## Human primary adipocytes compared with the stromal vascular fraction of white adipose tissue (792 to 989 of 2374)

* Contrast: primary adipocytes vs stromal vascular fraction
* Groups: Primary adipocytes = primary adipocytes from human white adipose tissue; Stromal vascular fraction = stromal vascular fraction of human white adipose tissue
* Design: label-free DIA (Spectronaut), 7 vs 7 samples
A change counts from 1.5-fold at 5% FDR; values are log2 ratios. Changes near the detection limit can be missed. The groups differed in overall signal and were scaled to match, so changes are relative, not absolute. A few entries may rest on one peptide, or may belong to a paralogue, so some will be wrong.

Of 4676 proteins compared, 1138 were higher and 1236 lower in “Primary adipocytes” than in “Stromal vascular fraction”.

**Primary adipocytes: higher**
gene name	accession	name	log2 ratio	q
STK39	Q9UEW8	STE20/SPS1-related proline-alanine-rich protein kinase	+1.5	3e-06
FAHD2A	Q96GK7	Oxaloacetate tautomerase FAHD2A, mitochondrial	+1.5	3e-06
TOMM70	O94826	Mitochondrial import receptor subunit TOM70	+1.5	3e-07
LYPLAL1	Q5VWZ2	Lysophospholipase-like protein 1	+1.5	2e-05
PGRMC2	O15173	Membrane-associated progesterone receptor component 2	+1.5	2e-07
PRKCD	Q05655	Protein kinase C delta type	+1.5	4e-06
COQ3	Q9NZJ6	Ubiquinone biosynthesis O-methyltransferase, mitochondrial	+1.5	3e-05
ATL3	Q6DD88	Atlastin-3	+1.5	4e-08
NPLOC4	Q8TAT6	Nuclear protein localization protein 4 homolog	+1.4	1e-08
PALM2AKAP2	Q9Y2D5	PALM2-AKAP2 fusion protein	+1.4	5e-05
FIS1	Q9Y3D6	Mitochondrial fission 1 protein	+1.4	0.0001
DCAKD	Q8WVC6	Dephospho-CoA kinase domain-containing protein	+1.4	4e-06
GSTM5	P46439	Glutathione S-transferase Mu 5	+1.4	0.003
WWOX	Q9NZC7	WW domain-containing oxidoreductase	+1.4	1e-05
MEST	Q5EB52	Mesoderm-specific transcript homolog protein	+1.4	5e-06
SCIN	Q9Y6U3	Scinderin	+1.4	0.002
ENO3	P13929	Beta-enolase	+1.4	0.0001
SLC25A16	P16260	Solute carrier family 25 member 16	+1.4	7e-06
CLIC6	Q96NY7	Chloride intracellular channel protein 6	+1.4	0.04
JTB	O76095	Protein JTB	+1.4	1e-05
DYM	Q7RTS9	Dymeclin	+1.4	6e-07
MTIF3	Q9H2K0	Translation initiation factor IF-3, mitochondrial	+1.4	0.002
IDH3B	O43837	Isocitrate dehydrogenase [NAD] subunit beta, mitochondrial	+1.4	4e-07
DDHD2	O94830	Triacylglycerol hydrolase DDHD2	+1.4	5e-06
MAP2K1	Q02750	Dual specificity mitogen-activated protein kinase kinase 1	+1.4	2e-05
MSRB2	Q9Y3D2	Methionine-R-sulfoxide reductase B2, mitochondrial	+1.4	5e-06
TOMM22	Q9NS69	Mitochondrial import receptor subunit TOM22 homolog	+1.4	0.004
SYAP1	Q96A49	Synapse-associated protein 1	+1.4	1e-05
RPL27	P61353	Large ribosomal subunit protein eL27	+1.4	0.004
TMEM245	Q9H330	Transmembrane protein 245	+1.4	2e-05
DGAT1	O75907	Diacylglycerol O-acyltransferase 1	+1.4	0.004
ACADS	P16219	Short-chain specific acyl-CoA dehydrogenase, mitochondrial	+1.4	4e-06
HACD2	Q6Y1H2	Very-long-chain (3R)-3-hydroxyacyl-CoA dehydratase 2	+1.4	2e-05
PLGRKT	Q9HBL7	Plasminogen receptor (KT)	+1.4	8e-05
SUOX	P51687	Sulfite oxidase, mitochondrial	+1.4	5e-06
DHCR7	Q9UBM7	7-dehydrocholesterol reductase	+1.4	0.002
SLC25A35	Q3KQZ1	Solute carrier family 25 member 35	+1.4	4e-05
SPARC	P09486	SPARC	+1.4	0.0006
RTN3	O95197	Reticulon-3	+1.4	1e-07
KLC4	Q9NSK0	Kinesin light chain 4	+1.4	1e-06
COA6	Q5JTJ3	Cytochrome c oxidase assembly factor 6 homolog	+1.4	2e-05
RMDN3	Q96TC7	Regulator of microtubule dynamics protein 3	+1.4	0.0001
SLC25A51	Q9H1U9	Mitochondrial nicotinamide adenine dinucleotide transporter SLC25A51	+1.4	4e-06
WARS2	Q9UGM6	Tryptophan--tRNA ligase, mitochondrial	+1.4	5e-05
MAOB	P27338	Amine oxidase [flavin-containing] B	+1.4	2e-06
SPR	P35270	Sepiapterin reductase	+1.4	1e-05
LDHD	Q86WU2	Probable D-lactate dehydrogenase, mitochondrial	+1.4	0.0009
SHMT1	P34896	Serine hydroxymethyltransferase, cytosolic	+1.4	3e-05
ECM2	O94769	Extracellular matrix protein 2	+1.4	9e-05
MMAB	Q96EY8	Corrinoid adenosyltransferase MMAB	+1.4	3e-05
ARMT1	Q9H993	Damage-control phosphatase ARMT1	+1.4	6e-07
AP3B2	Q13367	AP-3 complex subunit beta-2	+1.4	0.0002
C2CD2	Q9Y426	C2 domain-containing protein 2	+1.4	0.006
GYS1	P13807	Glycogen [starch] synthase, muscle	+1.4	8e-06
AGPAT2	O15120	1-acyl-sn-glycerol-3-phosphate acyltransferase beta	+1.4	2e-05
ISOC2	Q96AB3	Isochorismatase domain-containing protein 2	+1.4	2e-05
EIF4E3	Q8N5X7	Eukaryotic translation initiation factor 4E type 3	+1.4	0.05
ACOX2	Q99424	Peroxisomal acyl-coenzyme A oxidase 2	+1.4	6e-06
NDRG1	Q92597	Protein NDRG1	+1.4	5e-07
LANCL2	Q9NS86	LanC-like protein 2	+1.4	7e-07
LIMCH1	Q9UPQ0	LIM and calponin homology domains-containing protein 1	+1.4	2e-05
HSPB8	Q9UJY1	Heat shock protein beta-8	+1.4	0.0005
CLMP	Q9H6B4	CXADR-like membrane protein	+1.4	0.0009
ZNRD2	O60232	Protein ZNRD2	+1.4	0.006
ATF5	M0R0D5	Isoform of Q9Y2D1, Cyclic AMP-dependent transcription factor ATF-5	+1.4	0.02
RNF14	Q9UBS8	E3 ubiquitin-protein ligase RNF14	+1.4	0.0007
MID1	O15344	E3 ubiquitin-protein ligase Midline-1	+1.4	0.0002
FBXL20	Q96IG2	F-box/LRR-repeat protein 20	+1.4	7e-05
MSRB3	Q8IXL7	Methionine-R-sulfoxide reductase B3	+1.4	6e-05
ALDH5A1	P51649	Succinate-semialdehyde dehydrogenase, mitochondrial	+1.3	8e-07
SELENOO	Q9BVL4	Protein adenylyltransferase SelO, mitochondrial	+1.3	0.04
UBXN4	Q92575	UBX domain-containing protein 4	+1.3	2e-05
ADRA2A	P08913	Alpha-2A adrenergic receptor	+1.3	6e-05
PGRMC1	O00264	Membrane-associated progesterone receptor component 1	+1.3	0.0007
DYNLRB1	Q9NP97	Dynein light chain roadblock-type 1	+1.3	5e-06
KPNA6	O60684	Importin subunit alpha-7	+1.3	4e-06
LARP1	Q6PKG0	La-related protein 1	+1.3	2e-05
ADISSP	Q9GZN8	Adipose-secreted signaling protein	+1.3	0.002
WFS1	O76024	Wolframin	+1.3	1e-05
AOC3	Q16853	Amine oxidase [copper-containing] 3	+1.3	1e-05
SNTB2	Q13425	Beta-2-syntrophin	+1.3	2e-07
TBC1D24	Q9ULP9	TBC1 domain family member 24	+1.3	0.0005
PARVA	Q9NVD7	Alpha-parvin	+1.3	1e-05
PARK7	Q99497	Parkinson disease protein 7	+1.3	0.001
UBE4A	Q14139	Ubiquitin conjugation factor E4 A	+1.3	6e-05
MAP4	E7EVA0	Isoform of P27816, Microtubule-associated protein	+1.3	3e-06
MIF4GD	A9UHW6	MIF4G domain-containing protein	+1.3	0.0001
PPARD	Q03181	Peroxisome proliferator-activated receptor delta	+1.3	0.0009
UROD	P06132	Uroporphyrinogen decarboxylase	+1.3	0.003
RASA1	P20936	Ras GTPase-activating protein 1	+1.3	0.02
TMED8	Q6PL24	Protein TMED8	+1.3	4e-05
REEP3	Q6NUK4	Receptor expression-enhancing protein 3	+1.3	6e-05
F11R	Q9Y624	Junctional adhesion molecule A	+1.3	1e-06
IAH1	Q2TAA2	Isoamyl acetate-hydrolyzing esterase 1 homolog	+1.3	4e-07
PSMC3	P17980	26S proteasome regulatory subunit 6A	+1.3	2e-05
SLC25A20	O43772	Mitochondrial carnitine/acylcarnitine carrier protein	+1.3	6e-06
NENF	Q9UMX5	Neudesin	+1.3	5e-05
PXMP2	Q9NR77	Peroxisomal membrane protein 2	+1.3	0.0009
COX7A1	P24310	Cytochrome c oxidase subunit 7A1, mitochondrial	+1.3	0.0001

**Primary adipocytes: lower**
symbol	protein id	description	log2 ratio	q
PRPF31	Q8WWY3	U4/U6 small nuclear ribonucleoprotein Prp31	-1.9	2e-05
SEPTIN4	O43236	Septin-4	-1.9	3e-05
ISG15	P05161	Ubiquitin-like protein ISG15	-1.9	0.0001
ARPC5	O15511	Actin-related protein 2/3 complex subunit 5	-1.9	2e-08
PDIA5	Q14554	Protein disulfide-isomerase A5	-1.9	7e-06
PDCD11	Q14690	Protein RRP5 homolog	-1.9	0.0002
IQGAP3	Q86VI3	Ras GTPase-activating-like protein IQGAP3	-1.9	0.007
DBN1	Q16643	Drebrin	-1.8	1e-06
RAN	P62826	GTP-binding nuclear protein Ran	-1.8	1e-08
CPVL	Q9H3G5	Probable serine carboxypeptidase CPVL	-1.8	0.0002
NFIB	O00712	Nuclear factor 1 B-type	-1.8	4e-07
PRXL2B	Q8TBF2	Prostamide/prostaglandin F synthase	-1.8	2e-06
SNU13	A0A3B3IUA2	Isoform of P55769, Ribonucloprotein	-1.8	2e-07
RBM12	Q9NTZ6	RNA-binding protein 12	-1.8	5e-09
SORBS3	O60504	Vinexin	-1.8	4e-06
XRCC5	P13010	X-ray repair cross-complementing protein 5	-1.8	4e-10
CKAP4	Q07065	Cytoskeleton-associated protein 4	-1.8	1e-07
PPP1R18	Q6NYC8	Phostensin	-1.8	0.006
SEPTIN8	Q92599	Septin-8	-1.8	7e-07
SCAF8	Q9UPN6	SR-related and CTD-associated factor 8	-1.8	3e-05
SLFN5	Q08AF3	Schlafen family member 5	-1.8	6e-07
WIPI1	Q5MNZ9	WD repeat domain phosphoinositide-interacting protein 1	-1.8	0.009
EFEMP1	Q12805	EGF-containing fibulin-like extracellular matrix protein 1	-1.8	0.001
SERPINB8	P50452	Serpin B8	-1.8	1e-05
ALPL	P05186	Alkaline phosphatase, tissue-nonspecific isozyme	-1.8	0.01
HNRNPL	P14866	Heterogeneous nuclear ribonucleoprotein L	-1.8	3e-07
RCC1	P18754	Regulator of chromosome condensation	-1.8	1e-05
SSR1	P43307	Translocon-associated protein subunit alpha	-1.8	1e-05
COLGALT1	Q8NBJ5	Procollagen galactosyltransferase 1	-1.8	2e-07
GP1BB	P13224	Platelet glycoprotein Ib beta chain	-1.8	0.02
PARP9	Q8IXQ6	Protein mono-ADP-ribosyltransferase PARP9	-1.8	2e-05
PSME2	Q9UL46	Proteasome activator complex subunit 2	-1.8	1e-06
IDUA	P35475	Alpha-L-iduronidase	-1.8	0.0009
DDX23	Q9BUQ8	Probable ATP-dependent RNA helicase DDX23	-1.8	1e-06
COL12A1	Q99715	Collagen alpha-1(XII) chain	-1.8	3e-05
TBL3	Q12788	Transducin beta-like protein 3	-1.8	0.0007
ARHGEF1	Q92888	Rho guanine nucleotide exchange factor 1	-1.8	7e-07
DHX15	O43143	ATP-dependent RNA helicase DHX15	-1.8	1e-08
RPA1	P27694	Replication protein A 70 kDa DNA-binding subunit	-1.8	1e-05
ADD3	Q9UEY8	Gamma-adducin	-1.8	1e-07
IMPDH1	P20839	Inosine-5'-monophosphate dehydrogenase 1	-1.8	2e-06
NAGA	P17050	Alpha-N-acetylgalactosaminidase	-1.8	7e-07
NCBP1	Q09161	Nuclear cap-binding protein subunit 1	-1.8	0.001
LGALS3BP	Q08380	Galectin-3-binding protein	-1.8	1e-07
SRSF1	Q07955	Serine/arginine-rich splicing factor 1	-1.8	1e-08
CD276	Q5ZPR3	CD276 antigen	-1.8	1e-06
MUSK/TIE1/TEK	O15146	Muscle, skeletal receptor tyrosine-protein kinase	-1.8	0.0002
MYL12A	P19105	Myosin regulatory light chain 12A	-1.8	7e-08
BAX	Q07812	Apoptosis regulator BAX	-1.8	1e-07
AP2A2	O94973	AP-2 complex subunit alpha-2	-1.8	2e-07
NELFA	Q9H3P2	Negative elongation factor A	-1.8	0.0007
TRIR	Q9BQ61	Telomerase RNA component interacting RNase	-1.8	0.0007
SF3B3	Q15393	Splicing factor 3B subunit 3	-1.8	1e-09
FLII	Q13045	Protein flightless-1 homolog	-1.8	2e-08
PDS5B	Q9NTI5	Sister chromatid cohesion protein PDS5 homolog B	-1.8	1e-06
LCLAT1	Q6UWP7	Lysocardiolipin acyltransferase 1	-1.8	0.003
DDX5	P17844	Probable ATP-dependent RNA helicase DDX5	-1.7	2e-08
WDR18	Q9BV38	WD repeat-containing protein 18	-1.7	2e-06
SNX29	Q8TEQ0	Sorting nexin-29	-1.7	9e-05
CLP1	Q92989	Polyribonucleotide 5'-hydroxyl-kinase Clp1	-1.7	0.008
CXCL12	P48061	Stromal cell-derived factor 1	-1.7	3e-05
INTS2	Q9H0H0	Integrator complex subunit 2	-1.7	5e-05
PRPS1	P60891	Ribose-phosphate pyrophosphokinase 1	-1.7	0.0001
FUT8	Q9BYC5	Alpha-(1,6)-fucosyltransferase	-1.7	0.0004
EDNRA	P25101	Endothelin-1 receptor	-1.7	0.0004
TUBB1	Q9H4B7	Tubulin beta-1 chain	-1.7	0.04
ABLIM3	O94929	Actin-binding LIM protein 3	-1.7	0.005
ANGPTL2	Q9UKU9	Angiopoietin-related protein 2	-1.7	0.002
IRF2BPL	Q9H1B7	Probable E3 ubiquitin-protein ligase IRF2BPL	-1.7	0.03
ENAH	Q8N8S7	Protein enabled homolog	-1.7	3e-05
PPP4R2	Q9NY27	Serine/threonine-protein phosphatase 4 regulatory subunit 2	-1.7	1e-05
ILF2	Q12905	Interleukin enhancer-binding factor 2	-1.7	3e-08
ELMO2	Q96JJ3	Engulfment and cell motility protein 2	-1.7	1e-05
PODN	Q7Z5L7	Podocan	-1.7	0.04
AQR	O60306	RNA helicase aquarius	-1.7	2e-05
CORO7	P57737	Coronin-7	-1.7	9e-07
IREB2	P48200	Iron-responsive element-binding protein 2	-1.7	2e-05
MED8	Q96G25	Mediator of RNA polymerase II transcription subunit 8	-1.7	0.0001
SNRPD1	P62314	Small nuclear ribonucleoprotein Sm D1	-1.7	9e-07
NUDT21	O43809	Cleavage and polyadenylation specificity factor subunit 5	-1.7	6e-05
SYNE1	Q8NF91	Nesprin-1	-1.7	7e-08
ARL6IP4	Q66PJ3	ADP-ribosylation factor-like protein 6-interacting protein 4	-1.7	2e-07
RBBP4	Q09028	Histone-binding protein RBBP4	-1.7	5e-08
RECQL	P46063	ATP-dependent DNA helicase Q1	-1.7	2e-07
INTS4	Q96HW7	Integrator complex subunit 4	-1.7	0.0009
CMAS	Q8NFW8	N-acylneuraminate cytidylyltransferase	-1.7	7e-05
TMOD1	P28289	Tropomodulin-1	-1.7	0.01
HNRNPA0	Q13151	Heterogeneous nuclear ribonucleoprotein A0	-1.7	2e-05
LYN	P07948	Tyrosine-protein kinase Lyn	-1.7	9e-07
PPP4R1	Q8TF05	Serine/threonine-protein phosphatase 4 regulatory subunit 1	-1.7	2e-06
MYO9B	Q13459	Unconventional myosin-IXb	-1.7	0.0001
TMOD3	Q9NYL9	Tropomodulin-3	-1.7	3e-07
ADSS2	P30520	Adenylosuccinate synthetase isozyme 2	-1.7	6e-06
SRRT	Q9BXP5	Serrate RNA effector molecule homolog	-1.7	1e-08
NFIA	Q12857	Nuclear factor 1 A-type	-1.7	6e-08
SRSF2	Q01130	Serine/arginine-rich splicing factor 2	-1.7	2e-06
SNRNP200	O75643	U5 small nuclear ribonucleoprotein 200 kDa helicase	-1.7	3e-09
SEPTIN10	Q9P0V9	Septin-10	-1.7	6e-06
SF3A1	Q15459	Splicing factor 3A subunit 1	-1.7	6e-06